Arabidopsis thaliana At3g62370 – AT3G62370 protein

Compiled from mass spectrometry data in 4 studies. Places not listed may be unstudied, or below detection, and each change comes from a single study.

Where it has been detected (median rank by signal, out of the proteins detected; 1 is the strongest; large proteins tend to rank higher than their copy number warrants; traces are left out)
  cell suspension culture  rank 2800 of 4800 (1 study)
  seedling  rank 3400 of 5000 (1 study)

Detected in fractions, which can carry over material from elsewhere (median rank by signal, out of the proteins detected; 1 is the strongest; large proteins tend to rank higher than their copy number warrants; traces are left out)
  cultured cells, clathrin-coated vesicles  rank 460 of 3400 (1 study)

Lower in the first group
  72 h white light vs 0 h (etiolated), in whole seedlings of Arabidopsis thaliana Col-0 grown 3 days in the dark: 2-fold (n=3)
  nitrogen starvation vs control with nitrogen, in atg5 knockout, in Arabidopsis thaliana plants: 1.8-fold (n=4)
  nitrogen starvation vs control with nitrogen, in atg7 knockout, in Arabidopsis thaliana plants: 3.4-fold (n=4)